## Interaction partners of EPOP L40A compared with wild-type EPOP in human HEK293 cells

EPOP binds the Elongin B/C heterodimer through a BC-box motif and Polycomb repressive complex 2 through its C-terminus. Leucine 40 lies in the BC-box, and its substitution with alanine is designed to abolish Elongin B/C binding. FLAG-HA-tagged wild-type EPOP and EPOP L40A were stably expressed in HEK293 cells and purified on anti-FLAG beads. The two sets of co-purifying proteins were then compared by label-free mass spectrometry.

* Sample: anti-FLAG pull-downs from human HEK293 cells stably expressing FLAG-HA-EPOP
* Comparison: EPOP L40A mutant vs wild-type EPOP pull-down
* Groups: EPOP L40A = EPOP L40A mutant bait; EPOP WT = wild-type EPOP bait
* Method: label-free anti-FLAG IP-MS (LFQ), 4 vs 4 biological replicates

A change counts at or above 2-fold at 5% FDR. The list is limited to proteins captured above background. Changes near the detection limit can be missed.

Of 885 proteins tested, 8 were higher and 2 lower in “EPOP L40A” than in “EPOP WT”.

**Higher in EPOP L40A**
CSE1L (Exportin-2): 71x, q=0.0007; KPNA1 (Importin subunit alpha-5): 11x, q=0.01; EP300 (Histone acetyltransferase p300): 10x, q=0.03; WDR5 (WD repeat-containing protein 5): 6.2x, q=0.003; CHAMP1 (Chromosome alignment-maintaining phosphoprotein 1): 4.6x, q=0.03; NCOR2 (Nuclear receptor corepressor 2): 3.7x, q=0.03; RBBP5 (Retinoblastoma-binding protein 5): 3.6x, q=0.006; ZNF516 (Zinc finger protein 516): 2.5x, q=0.02.

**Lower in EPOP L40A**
ELOC (Elongin-C): 330x, q=5e-05; ELOB (Elongin-B): 90x, q=0.0003.

Elongin C and Elongin B are recovered far less with the L40A mutant, which confirms that the BC-box mutation disrupts their binding. A few proteins are instead recovered more with the mutant, including exportin-2 (CSE1L), importin alpha-5 (KPNA1), p300 and the MLL/COMPASS core subunits WDR5 and RBBP5.